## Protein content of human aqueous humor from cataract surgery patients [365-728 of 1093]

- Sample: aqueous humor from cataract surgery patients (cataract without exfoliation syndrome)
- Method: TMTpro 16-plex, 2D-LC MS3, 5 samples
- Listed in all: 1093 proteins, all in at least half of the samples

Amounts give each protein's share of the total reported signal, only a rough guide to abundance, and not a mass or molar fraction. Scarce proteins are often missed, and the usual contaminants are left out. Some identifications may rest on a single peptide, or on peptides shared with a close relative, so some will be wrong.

- GRIA4 (Glutamate receptor 4) — 41 ppm
- S100A6 (Protein S100-A6) — 41 ppm
- CADM2 (Cell adhesion molecule 2) — 41 ppm
- ACTB (Actin, cytoplasmic 1) — 41 ppm
- TALDO1 (Transaldolase) — 41 ppm
- NTM (Neurotrimin) — 40 ppm
- ITGBL1 (Integrin beta-like protein 1) — 40 ppm
- LCP1 (Plastin-2) — 40 ppm
- VCAM1 (Vascular cell adhesion protein 1) — 40 ppm
- NRXN2 (Neurexin-2) — 40 ppm
- MST1 (Hepatocyte growth factor-like protein) — 39 ppm
- IGHV2-5 (Immunoglobulin heavy variable 2-5) — 39 ppm
- GOLIM4 (Golgi integral membrane protein 4) — 39 ppm
- CDHR1 (Cadherin-related family member 1) — 39 ppm
- AMY2A (Pancreatic alpha-amylase) — 39 ppm
- CDON (Cell adhesion molecule-related/down-regulated by oncogenes) — 38 ppm
- TWSG1 (Twisted gastrulation protein homolog 1) — 38 ppm
- IGHV5-51 (Immunoglobulin heavy variable 5-51) — 38 ppm
- NPTX2 (Neuronal pentraxin-2) — 38 ppm
- ITIH3 (Inter-alpha-trypsin inhibitor heavy chain H3) — 38 ppm
- PROC (Vitamin K-dependent protein C) — 37 ppm
- PLXNB2 (Plexin-B2) — 37 ppm
- BCAN (Brevican core protein) — 37 ppm
- DIPK1C (Divergent protein kinase domain 1C) — 37 ppm
- HGFAC (Hepatocyte growth factor activator serine protease) — 37 ppm
- MGAT5 (Alpha-1,6-mannosylglycoprotein 6-beta-N-acetylglucosaminyltransferase A) — 37 ppm
- GAA (Lysosomal alpha-glucosidase) — 37 ppm
- LTBP1 (Latent-transforming growth factor beta-binding protein 1) — 37 ppm
- LGALS7 (Galectin-7) — 37 ppm
- CFHR1 (Complement factor H-related protein 1) — 37 ppm
- FUCA2 (Plasma alpha-L-fucosidase) — 36 ppm
- PIGR (Polymeric immunoglobulin receptor) — 36 ppm
- WFDC1 (WAP four-disulfide core domain protein 1) — 36 ppm
- NEU1 (Sialidase-1) — 36 ppm
- ACP2 (Lysosomal acid phosphatase) — 36 ppm
- POMGNT1 (Protein O-linked-mannose beta-1,2-N-acetylglucosaminyltransferase 1) — 35 ppm
- PVALB (Parvalbumin alpha) — 35 ppm
- MXRA5 (Matrix-remodeling-associated protein 5) — 35 ppm
- CYTL1 (Cytokine-like protein 1) — 35 ppm
- COL9A2 (Collagen alpha-2(IX) chain) — 35 ppm
- PPIC (Peptidyl-prolyl cis-trans isomerase C) — 35 ppm
- FABP5 (Fatty acid-binding protein 5) — 35 ppm
- MGAT1 (Alpha-1,3-mannosyl-glycoprotein 2-beta-N-acetylglucosaminyltransferase) — 35 ppm
- OMD (Osteomodulin) — 35 ppm
- MET (Hepatocyte growth factor receptor) — 35 ppm
- GALNT10 (Polypeptide N-acetylgalactosaminyltransferase 10) — 35 ppm
- ANXA1 (Annexin A1) — 34 ppm
- APOL1 (Apolipoprotein L1) — 34 ppm
- HBD (Hemoglobin subunit delta) — 34 ppm
- CACHD1 (VWFA and cache domain-containing protein 1) — 33 ppm
- DNAJC3 (DnaJ homolog subfamily C member 3) — 33 ppm
- CA1 (Carbonic anhydrase 1) — 33 ppm
- MEGF8 (Multiple epidermal growth factor-like domains protein 8) — 33 ppm
- IGKV3D-20 (Immunoglobulin kappa variable 3D-20) — 33 ppm
- H4C1 (Histone H4) — 33 ppm
- PGAM1 (Phosphoglycerate mutase 1) — 32 ppm
- NID2 (Nidogen-2) — 32 ppm
- MINPP1 (Multiple inositol polyphosphate phosphatase 1) — 32 ppm
- GALC (Galactocerebrosidase) — 32 ppm
- PIK3IP1 (Phosphoinositide-3-kinase-interacting protein 1) — 32 ppm
- CTSH (Pro-cathepsin H) — 32 ppm
- ZG16B (Pancreatic adenocarcinoma up-regulated factor) — 32 ppm
- IGFALS (Insulin-like growth factor-binding protein complex acid labile subunit) — 31 ppm
- HSP90B1 (Endoplasmin) — 31 ppm
- APOM (Apolipoprotein M) — 31 ppm
- MAN2A2 (Alpha-mannosidase 2x) — 31 ppm
- CA3 (Carbonic anhydrase 3) — 31 ppm
- STC2 (Stanniocalcin-2) — 31 ppm
- PDIA3 (Protein disulfide-isomerase A3) — 31 ppm
- MSTN (Growth/differentiation factor 8) — 31 ppm
- BPNT2 (Golgi-resident adenosine 3',5'-bisphosphate 3'-phosphatase) — 30 ppm
- IGHV3-73 (Immunoglobulin heavy variable 3-73) — 30 ppm
- CPQ (Carboxypeptidase Q) — 30 ppm
- CHID1 (Chitinase domain-containing protein 1) — 30 ppm
- GBA1 (Lysosomal acid glucosylceramidase) — 30 ppm
- ERAP1 (Endoplasmic reticulum aminopeptidase 1) — 30 ppm
- FGFBP2 (Fibroblast growth factor-binding protein 2) — 30 ppm
- LGALS1 (Galectin-1) — 30 ppm
- GLA (Alpha-galactosidase A) — 29 ppm
- COL9A1 (Collagen alpha-1(IX) chain) — 29 ppm
- CA2 (Carbonic anhydrase 2) — 29 ppm
- CNTN4 (Contactin-4) — 29 ppm
- CDH6 (Cadherin-6) — 29 ppm
- NRXN1 (Neurexin-1) — 29 ppm
- VCAN (Versican core protein) — 29 ppm
- IGHV2-70D (Immunoglobulin heavy variable 2-70D) — 29 ppm
- PKP1 (Plakophilin-1) — 29 ppm
- PTPRS (Receptor-type tyrosine-protein phosphatase S) — 29 ppm
- CD55 (Complement decay-accelerating factor) — 29 ppm
- MFGE8 (Lactadherin) — 29 ppm
- IGLV3-25 (Immunoglobulin lambda variable 3-25) — 29 ppm
- IGLC7 (Immunoglobulin lambda constant 7) — 29 ppm
- PTPRG (Receptor-type tyrosine-protein phosphatase gamma) — 28 ppm
- SERPINB1 (Leukocyte elastase inhibitor) — 28 ppm
- SFRP4 (Secreted frizzled-related protein 4) — 28 ppm
- GANAB (Neutral alpha-glucosidase AB) — 28 ppm
- CPN2 (Carboxypeptidase N subunit 2) — 28 ppm
- IGKV1-27 (Immunoglobulin kappa variable 1-27) — 28 ppm
- FETUB (Fetuin-B) — 27 ppm
- LCAT (Phosphatidylcholine-sterol acyltransferase) — 27 ppm
- VIM (Vimentin) — 27 ppm
- GNPTG (N-acetylglucosamine-1-phosphotransferase subunit gamma) — 27 ppm
- COL9A3 (Collagen alpha-3(IX) chain) — 26 ppm
- NPTX1 (Neuronal pentraxin-1) — 26 ppm
- IGKV1-12 (Immunoglobulin kappa variable 1-12) — 26 ppm
- BASP1 (Brain acid soluble protein 1) — 26 ppm
- NEGR1 (Neuronal growth regulator 1) — 26 ppm
- F13B (Coagulation factor XIII B chain) — 26 ppm
- SLITRK2 (SLIT and NTRK-like protein 2) — 25 ppm
- EDN3 (Endothelin-3) — 25 ppm
- PPIB (Peptidyl-prolyl cis-trans isomerase B) — 25 ppm
- IDS (Iduronate 2-sulfatase) — 25 ppm
- LYVE1 (Lymphatic vessel endothelial hyaluronic acid receptor 1) — 25 ppm
- PGD (6-phosphogluconate dehydrogenase, decarboxylating) — 25 ppm
- MDH1 (Malate dehydrogenase, cytoplasmic) — 24 ppm
- GALNT7 (N-acetylgalactosaminyltransferase 7) — 24 ppm
- CREG1 (Protein CREG1) — 24 ppm
- LRRC4B (Leucine-rich repeat-containing protein 4B) — 24 ppm
- ICAM2 (Intercellular adhesion molecule 2) — 24 ppm
- TMED4 (Transmembrane emp24 domain-containing protein 4) — 24 ppm
- LAMP1 (Lysosome-associated membrane glycoprotein 1) — 24 ppm
- LYPD3 (Ly6/PLAUR domain-containing protein 3) — 24 ppm
- MGARP (Protein MGARP) — 24 ppm
- FUCA1 (Tissue alpha-L-fucosidase) — 24 ppm
- PRDX6 (Peroxiredoxin-6) — 24 ppm
- H3C1 (Histone H3.1) — 24 ppm
- IGKV1-8 (Immunoglobulin kappa variable 1-8) — 23 ppm
- IGLV3-19 (Immunoglobulin lambda variable 3-19) — 23 ppm
- APCS (Serum amyloid P-component) — 23 ppm
- COMP (Cartilage oligomeric matrix protein) — 23 ppm
- EFEMP2 (EGF-containing fibulin-like extracellular matrix protein 2) — 23 ppm
- TNR (Tenascin-R) — 23 ppm
- IGHV3OR16-12 (IGv domain-containing protein) — 23 ppm
- GGCT (Gamma-glutamylcyclotransferase) — 23 ppm
- COLEC12 (Collectin-12) — 23 ppm
- PPT2 (Lysosomal thioesterase PPT2) — 23 ppm
- EEF2 (Elongation factor 2) — 22 ppm
- BCHE (Cholinesterase) — 22 ppm
- VSTM2A (V-set and transmembrane domain-containing protein 2A) — 22 ppm
- DDR1 (Epithelial discoidin domain-containing receptor 1) — 22 ppm
- FBLN5 (Fibulin-5) — 22 ppm
- CRYGC (Gamma-crystallin C) — 22 ppm
- YWHAE (14-3-3 protein epsilon) — 22 ppm
- CNTNAP4 (Contactin-associated protein-like 4) — 21 ppm
- IGKV1-39 (Immunoglobulin kappa variable 1-39) — 21 ppm
- IGLV3-9 (Immunoglobulin lambda variable 3-9) — 21 ppm
- VCL (Vinculin) — 21 ppm
- CSTB (Cystatin-B) — 21 ppm
- H2BC12 (Histone H2B type 1-K) — 21 ppm
- VLDLR (Very low-density lipoprotein receptor) — 21 ppm
- CCN2 (CCN family member 2) — 21 ppm
- EGFLAM (Pikachurin) — 21 ppm
- WFIKKN2 (WAP, Kazal, immunoglobulin, Kunitz and NTR domain-containing protein 2) — 21 ppm
- NID1 (Nidogen-1) — 20 ppm
- ACTA2 (Actin, aortic smooth muscle) — 20 ppm
- CRISP3 (Cysteine-rich secretory protein 3) — 20 ppm
- MAN1C1 (Mannosyl-oligosaccharide 1,2-alpha-mannosidase IC) — 20 ppm
- SAG (S-arrestin) — 20 ppm
- WFDC2 (WAP four-disulfide core domain protein 2) — 20 ppm
- LAMB2 (Laminin subunit beta-2) — 20 ppm
- VGF (Neurosecretory protein VGF) — 20 ppm
- NUCB2 (Nucleobindin-2) — 20 ppm
- ENSG00000281759 (Ig-like domain-containing protein) — 20 ppm
- CPXM2 (Inactive carboxypeptidase-like protein X2) — 20 ppm
- S100A4 (Protein S100-A4) — 20 ppm
- THSD4 (Thrombospondin type-1 domain-containing protein 4) — 20 ppm
- GDF11 (Growth/differentiation factor 11) — 20 ppm
- SMPDL3A (Cyclic GMP-AMP phosphodiesterase SMPDL3A) — 19 ppm
- VCP (Transitional endoplasmic reticulum ATPase) — 19 ppm
- COL5A1 (Collagen alpha-1(V) chain) — 19 ppm
- ALDH7A1 (Alpha-aminoadipic semialdehyde dehydrogenase) — 19 ppm
- PLXDC1 (Plexin domain-containing protein 1) — 19 ppm
- MSN (Moesin) — 19 ppm
- SLC3A2 (Amino acid transporter heavy chain SLC3A2) — 19 ppm
- SFN (14-3-3 protein sigma) — 19 ppm
- EMILIN1 (EMILIN-1) — 19 ppm
- MAN2B2 (Epididymis-specific alpha-mannosidase) — 19 ppm
- NME2 (Nucleoside diphosphate kinase B) — 19 ppm
- PPBP (Platelet basic protein) — 19 ppm
- LAMC1 (Laminin subunit gamma-1) — 19 ppm
- CDH13 (Cadherin-13) — 19 ppm
- SELENBP1 (Methanethiol oxidase) — 19 ppm
- TGFBR3 (Transforming growth factor beta receptor type 3) — 19 ppm
- LAMP2 (Lysosome-associated membrane glycoprotein 2) — 18 ppm
- B3GNT2 (N-acetyllactosaminide beta-1,3-N-acetylglucosaminyltransferase 2) — 18 ppm
- VSTM2B (V-set and transmembrane domain-containing protein 2B) — 18 ppm
- SDC4 (Syndecan-4) — 18 ppm
- P4HB (Protein disulfide-isomerase) — 18 ppm
- NGFR (Tumor necrosis factor receptor superfamily member 16) — 18 ppm
- PMEL (Melanocyte protein PMEL) — 18 ppm
- LEFTY2 (Left-right determination factor 2) — 18 ppm
- CDH5 (Cadherin-5) — 18 ppm
- SCGB2A1 (Mammaglobin-B) — 18 ppm
- MEGF10 (Multiple epidermal growth factor-like domains protein 10) — 18 ppm
- SIRPA (Tyrosine-protein phosphatase non-receptor type substrate 1) — 18 ppm
- IGKV1D-13 (Immunoglobulin kappa variable 1D-13) — 18 ppm
- OLFM1 (Noelin) — 18 ppm
- IMPG2 (Interphotoreceptor matrix proteoglycan 2) — 18 ppm
- SERPINB5 (Serpin B5) — 18 ppm
- HPRT1 (Hypoxanthine-guanine phosphoribosyltransferase) — 17 ppm
- CD44 (CD44 antigen) — 17 ppm
- A2ML1 (Alpha-2-macroglobulin-like protein 1) — 17 ppm
- CCL14 (C-C motif chemokine 14) — 17 ppm
- CNTN2 (Contactin-2) — 17 ppm
- PSMA1 (Proteasome subunit alpha type-1) — 17 ppm
- TSKU (Tsukushi) — 17 ppm
- COCH (Cochlin) — 17 ppm
- TCN2 (Transcobalamin-2) — 17 ppm
- SCLT1 (Sodium channel and clathrin linker 1) — 16 ppm
- PLD3 (5'-3' exonuclease PLD3) — 16 ppm
- CD5L (CD5 antigen-like) — 16 ppm
- CAP1 (Adenylyl cyclase-associated protein 1) — 16 ppm
- OLFML3 (Olfactomedin-like protein 3) — 16 ppm
- OLFM2 (Noelin-2) — 16 ppm
- SMPD1 (Sphingomyelin phosphodiesterase) — 16 ppm
- CONT_154 ((X81420) hair type II basic keratin) — 16 ppm
- VNN1 (Pantetheinase) — 16 ppm
- SMOC1 (SPARC-related modular calcium-binding protein 1) — 16 ppm
- NAGLU (Alpha-N-acetylglucosaminidase) — 16 ppm
- PLA2G2A (Phospholipase A2, membrane associated) — 15 ppm
- CFP (Properdin) — 15 ppm
- SAA1 (Serum amyloid A-1 protein) — 15 ppm
- ENPP4 (Bis(5'-adenosyl)-triphosphatase ENPP4) — 15 ppm
- LMNA (Prelamin-A/C) — 15 ppm
- HLA-DRA (HLA class II histocompatibility antigen, DR alpha chain) — 15 ppm
- C1QTNF5 (Complement C1q tumor necrosis factor-related protein 5) — 15 ppm
- PSMB5 (Proteasome subunit beta type-5) — 15 ppm
- IGLV2-18 (Immunoglobulin lambda variable 2-18) — 15 ppm
- POF1B (Protein POF1B) — 15 ppm
- MDK (Midkine) — 15 ppm
- IGHA2 (Immunoglobulin heavy constant alpha 2) — 15 ppm
- ENSG00000282150 (Ig-like domain-containing protein) — 15 ppm
- GSTO1 (Glutathione S-transferase omega-1) — 15 ppm
- ARSB (Arylsulfatase B) — 14 ppm
- GPC1 (Glypican-1) — 14 ppm
- LRP11 (Low-density lipoprotein receptor-related protein 11) — 14 ppm
- IGHV1-18 (Immunoglobulin heavy variable 1-18) — 14 ppm
- BOC (Brother of CDO) — 14 ppm
- GALNT1 (Polypeptide N-acetylgalactosaminyltransferase 1) — 14 ppm
- MYH9 (Myosin-9) — 14 ppm
- NTNG1 (Netrin-G1) — 14 ppm
- C1QL1 (C1q-related factor) — 14 ppm
- CADM3 (Cell adhesion molecule 3) — 14 ppm
- PRADC1 (Protease-associated domain-containing protein 1) — 14 ppm
- FGFR1 (Fibroblast growth factor receptor 1) — 14 ppm
- CANT1 (Soluble calcium-activated nucleotidase 1) — 14 ppm
- PRAP1 (Proline-rich acidic protein 1) — 14 ppm
- UBE2N (Ubiquitin-conjugating enzyme E2 N) — 14 ppm
- LGI1 (Leucine-rich glioma-inactivated protein 1) — 13 ppm
- PRDX5 (Peroxiredoxin-5, mitochondrial) — 13 ppm
- SEMA6A (Semaphorin-6A) — 13 ppm
- LGMN (Legumain) — 13 ppm
- PLOD3 (Multifunctional procollagen lysine hydroxylase and glycosyltransferase LH3) — 13 ppm
- DNASE2 (Deoxyribonuclease-2-alpha) — 13 ppm
- FLT1 (Vascular endothelial growth factor receptor 1) — 13 ppm
- COTL1 (Coactosin-like protein) — 13 ppm
- PRSS35 (Inactive serine protease 35) — 13 ppm
- APOF (Apolipoprotein F) — 13 ppm
- CRABP1 (Cellular retinoic acid-binding protein 1) — 13 ppm
- BGN (Biglycan) — 13 ppm
- CTSS (Cathepsin S) — 13 ppm
- B3GALNT1 (UDP-GalNAc:beta-1,3-N-acetylgalactosaminyltransferase 1) — 13 ppm
- UNC5C (Netrin receptor UNC5C) — 13 ppm
- SERPINB7 (Serpin B7) — 13 ppm
- RCN1 (Reticulocalbin-1) — 13 ppm
- GLO1 (Lactoylglutathione lyase) — 13 ppm
- ISLR (Immunoglobulin superfamily containing leucine-rich repeat protein) — 12 ppm
- CBR1 (Carbonyl reductase [NADPH] 1) — 12 ppm
- LRIT1 (Leucine-rich repeat, immunoglobulin-like domain and transmembrane domain-containing protein 1) — 12 ppm
- CA10 (Carbonic anhydrase-related protein 10) — 12 ppm
- HSPD1 (60 kDa heat shock protein, mitochondrial) — 12 ppm
- IGLV7-43 (Immunoglobulin lambda variable 7-43) — 12 ppm
- IGHV3-72 (Immunoglobulin heavy variable 3-72) — 12 ppm
- RNASE2 (Non-secretory ribonuclease) — 12 ppm
- YWHAZ (14-3-3 protein zeta/delta) — 12 ppm
- CXCL14 (C-X-C motif chemokine 14) — 12 ppm
- DBI (Acyl-CoA-binding protein) — 12 ppm
- IGKV1-6 (Immunoglobulin kappa variable 1-6) — 12 ppm
- CD163 (Scavenger receptor cysteine-rich type 1 protein M130) — 12 ppm
- LOXL1 (Lysyl oxidase homolog 1) — 12 ppm
- CHST10 (Carbohydrate sulfotransferase 10) — 12 ppm
- COL4A1 (Collagen alpha-1(IV) chain) — 12 ppm
- ADAMTSL2 (ADAMTS-like protein 2) — 12 ppm
- MASP2 (Mannan-binding lectin serine protease 2) — 12 ppm
- CNTNAP2 (Contactin-associated protein-like 2) — 12 ppm
- PTPRF (Receptor-type tyrosine-protein phosphatase F) — 12 ppm
- PRNP (Major prion protein) — 12 ppm
- SEZ6L (Seizure 6-like protein) — 12 ppm
- IGKV1-17 (Immunoglobulin kappa variable 1-17) — 12 ppm
- CHST11 (Carbohydrate sulfotransferase 11) — 12 ppm
- FOLR1 (Folate receptor alpha) — 12 ppm
- HS6ST1 (Heparan-sulfate 6-O-sulfotransferase 1) — 11 ppm
- MGP (Matrix Gla protein) — 11 ppm
- GDI2 (Rab GDP dissociation inhibitor beta) — 11 ppm
- DSG2 (Desmoglein-2) — 11 ppm
- IGHV3-49 (Immunoglobulin heavy variable 3-49) — 11 ppm
- ADAMTS1 (A disintegrin and metalloproteinase with thrombospondin motifs 1) — 11 ppm
- EYS (Protein eyes shut homolog) — 11 ppm
- WDR1 (WD repeat-containing protein 1) — 11 ppm
- PROZ (Vitamin K-dependent protein Z) — 11 ppm
- CRYAB (Alpha-crystallin B chain) — 11 ppm
- SCPEP1 (Retinoid-inducible serine carboxypeptidase) — 11 ppm
- CRHBP (Corticotropin-releasing factor-binding protein) — 11 ppm
- GALNT18 (Polypeptide N-acetylgalactosaminyltransferase 18) — 11 ppm
- ADGRL1 (Adhesion G protein-coupled receptor L1) — 11 ppm
- COL3A1 (Collagen alpha-1(III) chain) — 11 ppm
- CA14 (Carbonic anhydrase 14) — 11 ppm
- AHCY (Adenosylhomocysteinase) — 11 ppm
- SORL1 (Sortilin-related receptor) — 11 ppm
- C4BPA (C4b-binding protein alpha chain) — 11 ppm
- FMOD (Fibromodulin) — 11 ppm
- TPT1 (Translationally-controlled tumor protein) — 11 ppm
- RARRES1 (Retinoic acid receptor responder protein 1) — 11 ppm
- MMRN2 (Multimerin-2) — 11 ppm
- CHST14 (Carbohydrate sulfotransferase 14) — 11 ppm
- CYCS (Cytochrome c) — 10 ppm
- IGHV3-11 (Immunoglobulin heavy variable 3-11) — 10 ppm
- LFNG (Beta-1,3-N-acetylglucosaminyltransferase lunatic fringe) — 10 ppm
- PCMT1 (Protein-L-isoaspartate(D-aspartate) O-methyltransferase) — 10 ppm
- CA11 (Carbonic anhydrase-related protein 11) — 10 ppm
- HSP90AA1 (Heat shock protein HSP 90-alpha) — 10 ppm
- IDH1 (Isocitrate dehydrogenase [NADP] cytoplasmic) — 10 ppm
- SELP (P-selectin) — 10 ppm
- SERPINA10 (Protein Z-dependent protease inhibitor) — 10 ppm
- SCG5 (Neuroendocrine protein 7B2) — 10 ppm
- CHIT1 (Chitotriosidase-1) — 10 ppm
- C1QC (Complement C1q subcomponent subunit C) — 10 ppm
- SEMA3G (Semaphorin-3G) — 10 ppm
- AHNAK (Neuroblast differentiation-associated protein AHNAK) — 10 ppm
- CTSC (Dipeptidyl peptidase 1) — 9.9 ppm
- ARF3 (ADP-ribosylation factor 3) — 9.9 ppm
- EFNA5 (Ephrin-A5) — 9.9 ppm
- MFAP2 (Microfibrillar-associated protein 2) — 9.8 ppm
- SH3BGRL (Adapter SH3BGRL) — 9.8 ppm
- EXTL2 (Exostosin-like 2) — 9.7 ppm
- CDH4 (Cadherin-4) — 9.7 ppm
- IGHV1-2 (Immunoglobulin heavy variable 1-2) — 9.7 ppm
- ANXA5 (Annexin A5) — 9.7 ppm
- SERPINA12 (Serpin A12) — 9.6 ppm
- GALNS (N-acetylgalactosamine-6-sulfatase) — 9.5 ppm
- ERP44 (Endoplasmic reticulum resident protein 44) — 9.5 ppm
- MAMDC2 (MAM domain-containing protein 2) — 9.5 ppm
- ANGPTL1 (Angiopoietin-related protein 1) — 9.4 ppm
- VDAC2 (Non-selective voltage-gated ion channel VDAC2) — 9.4 ppm
- SPOCK3 (Testican-3) — 9.4 ppm
- PSMA7 (Proteasome subunit alpha type-7) — 9.3 ppm
- TMEM132A (Transmembrane protein 132A) — 9.3 ppm
- ADH5 (Alcohol dehydrogenase class-3) — 9.3 ppm
- PXDN (Peroxidasin homolog) — 9.1 ppm
- QSOX2 (Sulfhydryl oxidase 2) — 9.1 ppm
- MATN2 (Matrilin-2) — 8.9 ppm
- TAGLN2 (Transgelin-2) — 8.9 ppm
- ACTN4 (Alpha-actinin-4) — 8.9 ppm
- IGHV2-70 (Immunoglobulin heavy variable 2-70) — 8.8 ppm
- MAN2B1 (Lysosomal alpha-mannosidase) — 8.8 ppm
- GPR37 (Prosaposin receptor GPR37) — 8.7 ppm
- FIBCD1 (Fibrinogen C domain-containing protein 1) — 8.7 ppm
- COL1A1 (Collagen alpha-1(I) chain) — 8.7 ppm
- ADAM10 (Disintegrin and metalloproteinase domain-containing protein 10) — 8.6 ppm
- OMG (Oligodendrocyte-myelin glycoprotein) — 8.6 ppm
- CMPK1 (UMP-CMP kinase) — 8.6 ppm
- F11 (Coagulation factor XI) — 8.6 ppm
- TNXB (Tenascin-X) — 8.5 ppm
- FAM20C (Extracellular serine/threonine protein kinase FAM20C) — 8.5 ppm